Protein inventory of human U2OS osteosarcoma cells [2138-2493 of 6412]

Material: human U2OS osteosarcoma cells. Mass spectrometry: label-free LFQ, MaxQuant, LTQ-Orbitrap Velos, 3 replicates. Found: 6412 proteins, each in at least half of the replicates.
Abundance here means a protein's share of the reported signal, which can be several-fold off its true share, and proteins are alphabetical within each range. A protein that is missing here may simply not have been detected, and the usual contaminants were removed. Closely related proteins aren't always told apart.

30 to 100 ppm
ABCD3 [P28288]; ABCF3 [Q9NUQ8]; ABHD10 [Q9NUJ1]; ABT1 [Q9ULW3]; ACOT9 [Q9Y305]; ACSL1 [P33121]; ADAM10 [O14672]; ADI1 [Q9BV57]; ADPGK [Q9BRR6]; AKAP8 [O43823]; AKAP9 [Q99996]; AKT2 [P31751]; AKT3 [Q9Y243]; ALDH4A1 [P30038]; ALG10/ALG10B [Q5BKT4]; ALG9 [Q9H6U8]; ANKHD1 [Q8IWZ3]; APOOL [Q6UXV4]; ARF5 [P84085]; ARHGAP5 [Q13017]; ARHGEF40 [Q8TER5]; ARHGEF7 [Q14155]; ARID1B [Q8NFD5]; ARIH1 [Q9Y4X5]; ARL6IP5 [O75915]; ARMCX3 [Q9UH62]; ASMTL [O95671]; ATG7 [O95352]; ATP5F1D [P30049]; ATP5ME [P56385].
ATP6V1D [Q9Y5K8]; ATXN2 [Q99700]; cDNA FLJ43800 fis, clone TESTI4000349, highly similar to E3 ubiquitin-protein ligase HECTD1 (B3KWT6); BABAM2 [Q9NXR7]; BARGIN [Q6ZT62]; BCAT2 [O15382]; BCL2L1 [Q07817]; BCL2L13 [Q9BXK5]; BCLAF1 [Q9NYF8]; BICD2 [Q8TD16]; BRAT1 [Q6PJG6]; BUD23 [O43709]; C12orf57 [Q99622]; CARHSP1 [Q9Y2V2]; CASP3 [P42574]; CAV2 [P51636]; CCDC22 [O60826]; CCDC25 [Q86WR0]; CCNY [Q8ND76]; CCS [O14618]; CDC123 [O75794]; CDC16 [Q13042]; CDC42BPB [Q9Y5S2]; CDC42EP1 [Q00587]; CDC42EP4 [Q9H3Q1]; CDK11B [P21127]; CDK5RAP3 [Q96JB5]; CFAP36 [Q96G28]; CHAMP1 [Q96JM3]; CHCHD2/CHCHD2P9 [Q9Y6H1].
CHERP [Q8IWX8]; CHLSN [Q9BRJ6]; CHM [P24386]; CHMP5 [Q9NZZ3]; CHPF [Q8IZ52]; CIRBP [Q14011]; CIT [O14578]; CLIP1 [P30622]; CLPTM1L [Q96KA5]; CNN2 [Q99439]; CNPY2 [Q9Y2B0]; COG5 [Q9UP83]; COPS7A [Q9UBW8]; COX5A [P20674]; COX7A2L [O14548]; CPNE1 [Q99829]; CPSF2 [Q9P2I0]; CREBBP [Q92793]; CSK [P41240]; CT45A2/CT45A1/CT45A3 [Q5DJT8]; CTNNBL1 [Q8WYA6]; CTTNBP2NL [Q9P2B4]; DAG1 [Q14118]; DAXX [Q9UER7]; DBNL [Q9UJU6]; DCAF1 [Q9Y4B6]; DCAF7 [P61962]; DCTN4 [Q9UJW0]; DCTPP1 [Q9H773]; DDX39B [Q13838].
DDX41 [Q9UJV9]; DDX52 [Q9Y2R4]; DECR1 [Q16698]; DENR [O43583]; DIMT1 [Q9UNQ2]; DKFZp434J046 [Q9UFV9]; DNAJC2 [Q99543]; DNTTIP2 [Q5QJE6]; DPF2 [Q92785]; DPP9 [Q86TI2]; DYNLL2 [Q96FJ2]; DYNLT3 [P51808]; ECE1 [P42892]; ECI1 [P42126]; EHD2 [Q9NZN4]; EIF2AK4 [Q9P2K8]; EMC3 [Q9P0I2]; EMG1 [Q92979]; EPS15 [P42566]; ERBIN [Q96RT1]; ERCC3 [P19447]; ERGIC2 [Q96RQ1]; ERI1 [Q8IV48]; EWSR1 [Q01844]; EXOC1 [Q9NV70]; EXOC5 [O00471]; EXOSC2 [Q13868]; FAHD1 [Q6P587]; FAM98B [Q52LJ0]; FBXO7 [Q9Y3I1].
FHIP2A [Q5W0V3]; FKBP14 [Q9NWM8]; FLOT2 [Q14254]; FOSL2 [P15408]; FUT8 [Q9BYC5]; GALK1 [P51570]; GCDH [Q92947]; GCLC [P48506]; GEMIN4 [Q8WUM5]; GET4 [Q7L5D6]; GHITM [Q9H3K2]; GLRX [P35754]; GLRX5 [Q86SX6]; GNPAT [O15228]; GNPDA2 [Q8TDQ7]; GOLPH3 [Q9H4A6]; GOPC [Q9HD26]; GOSR1 [O95249]; GPHN [Q9NQX3]; GPT2 [Q8TD30]; GPX1 [P07203]; GSPT2 [Q8IYD1]; GSTM1 [P09488]; GSTT1 [P30711]; GTF2F2 [P13984]; H1-10 [Q92522]; HDGFL2 [Q7Z4V5]; HDGFL3 [Q9Y3E1]; HDHD5 [Q9BXW7]; HMGA1 [P17096].
HNRNPLL [Q8WVV9]; HP1BP3 [Q5SSJ5]; HPF1 [Q9NWY4]; HSD17B12 [Q53GQ0]; HSPA13 [P48723]; HZGJ [Q86YQ0]; IBA57 [Q5T440]; IDH2 [P48735]; IFRD2 [Q12894]; IMP3 [Q9NV31]; INPPL1 [O15357]; IRS1 [P35568]; KAT7 [O95251]; KDM1A [O60341]; KHDRBS3 [O75525]; KIF21A [Q7Z4S6]; KNL1 [Q8NG31]; KRR1 [Q13601]; L2HGDH [Q9H9P8]; LAMC2 [Q13753]; LAMP1 [P11279]; LGMN [Q99538]; LMO7 [Q8WWI1]; LRRC20 [Q8TCA0]; LSG1 [Q9H089]; LSM14A [Q8ND56]; LUC7L3 [O95232]; LYAR [Q9NX58]; MAN2C1 [Q9NTJ4]; MAP2K3 [P46734].
MCCC2 [Q9HCC0]; MEAK7 [Q6P9B6]; MED23 [Q9ULK4]; MED4 [Q9NPJ6]; MINPP1 [Q9UNW1]; MLLT11 [Q13015]; MMP14 [P50281]; MPHOSPH6 [Q99547]; MRPL17 [Q9NRX2]; MRPL19 [P49406]; MRPL42 [Q9Y6G3]; MRPS17 [Q9Y2R5]; MRPS24 [Q96EL2]; MRPS34 [P82930]; MRPS9 [P82933]; MTOR [P42345]; MTRR [Q9UBK8]; MYO9B [Q13459]; NAA25 [Q14CX7]; NAA30 [Q147X3]; NCAM1 [P13591]; NCK1 [P16333]; NCK2 [O43639]; NDUFA8 [P51970]; NDUFS7 [O75251]; NDUFS8 [O00217]; NEK7 [Q8TDX7]; NENF [Q9UMX5]; NFIC [P08651]; NIF3L1 [Q9GZT8].
NLRP2 [Q9NX02]; NOL9 [Q5SY16]; NOP2 [P46087]; NPC2 [P61916]; NSUN5 [Q96P11]; NUDCD3 [Q8IVD9]; NUDT4 [Q9NZJ9]; OGFOD3 [Q6PK18]; ORC4 [O43929]; ORF1 [O00369]; OSBPL10 [Q9BXB5]; OSBPL11 [Q9BXB4]; PAFAH1B2 [P68402]; PAM16 [Q9Y3D7]; PARP14 [Q460N5]; PC [P11498]; PCNX3 [Q9H6A9]; PDLIM2 [Q96JY6]; PELO [Q9BRX2]; PELP1 [Q8IZL8]; PFDN1 [O60925]; PGM2L1 [Q6PCE3]; PGP [A6NDG6]; PHIP [Q8WWQ0]; PLCB3 [Q01970]; PLPBP [O94903]; PMVK [Q15126]; PNO1 [Q9NRX1]; POLG [P54098]; POLR1B [Q9H9Y6].
POLR1C [O15160]; POMK [Q9H5K3]; PPIC [P45877]; PPIE [Q9UNP9]; PPIL2 [Q13356]; PPP1R11 [O60927]; PPP2R5E [Q16537]; PPWD1 [Q96BP3]; PRKAG1 [P54619]; PRKRA [O75569]; PRPF39 [Q86UA1]; PSMD9 [O00233]; PSMG1 [O95456]; PTPN11 [Q06124]; PUM3 [Q15397]; PURA [Q00577]; QKI [Q96PU8]; QNG1 [Q5T6V5]; RAB13 [P51153]; RAB31 [Q13636]; RAB34 [Q9BZG1]; RALB [P11234]; RASA1 [P20936]; RAVER1 [Q8IY67]; RBBP9 [O75884]; RBM12B [Q8IXT5]; RBM15 [Q96T37]; RBM34 [P42696]; RFC2 [P35250]; RFC5 [P40937].
RNF213 [Q63HN8]; RP9 [Q8TA86]; RPIA [P49247]; RPL35 [P42766]; RPL37A [P61513]; RPS15 [P62841]; RRAGC [Q9HB90]; RSF1 [Q96T23]; RWDD1 [Q9H446]; SAP18 [O00422]; SBF1 [O95248]; SCYL1 [Q96KG9]; SEC61G [P60059]; SEL1L [Q9UBV2]; SEMA7A [O75326]; SEPTIN5 [Q99719]; SETD3 [Q86TU7]; SH3BGRL [O75368]; SLC4A1AP [Q9BWU0]; SLTM [Q9NWH9]; SMYD2 [Q9NRG4]; SNAP23 [O00161]; SNX4 [O95219]; SNX5 [Q9Y5X3]; SPC24 [Q8NBT2]; SPC25 [Q9HBM1]; SPECC1 [Q5M775]; SRI [P30626]; SRPK2 [P78362]; STAU2 [Q9NUL3].
STBD1 [O95210]; STK26 [Q9P289]; SUCLA2 [Q9P2R7]; SUN1 [O94901]; SUN2 [Q9UH99]; SUPV3L1 [Q8IYB8]; TAB1 [Q15750]; TBC1D4 [O60343]; TBL1XR1 [Q9BZK7]; TCAF1 [Q9Y4C2]; TCF25 [Q9BQ70]; TELO2 [Q9Y4R8]; TFG [Q92734]; TGFB2 [P61812]; TIMM10 [P62072]; TIMP1 [P01033]; TMA7 [Q9Y2S6]; TMX1 [Q9H3N1]; TONSL [Q96HA7]; TOR1A [O14656]; TOR1AIP2 [Q8NFQ8]; TPP1 [O14773]; TRA2A [Q13595]; TRA2B [P62995]; TRAPPC4 [Q9Y296]; TRIM21 [P19474]; TRIP13 [Q15645]; TRUB1 [Q8WWH5]; TTC1 [Q99614]; UBE2H [P62256].
UBE2I [P63279]; UBE2M [P61081]; UBE2R2 [Q712K3]; UBL4A [P11441]; UBL7 [Q96S82]; UBLCP1 [Q8WVY7]; UFC1 [Q9Y3C8]; UFSP2 [Q9NUQ7]; UPF3B [Q9BZI7]; UQCC2 [Q9BRT2]; UQCRFS1/UQCRFS1P1 [P47985]; USP13 [Q92995]; USP32 [Q8NFA0]; USP34 [Q70CQ2]; USP36 [Q9P275]; UTP11 [Q9Y3A2]; UTP25 [Q68CQ4]; VKORC1L1 [Q8N0U8]; VPS35L [Q7Z3J2]; WAPL [Q7Z5K2]; WDFY1 [Q8IWB7]; WDR26 [Q9H7D7]; YAP1 [P46937]; YTHDF2 [Q9Y5A9]; ZC3H15 [Q8WU90]; ZC3H7B [Q9UGR2].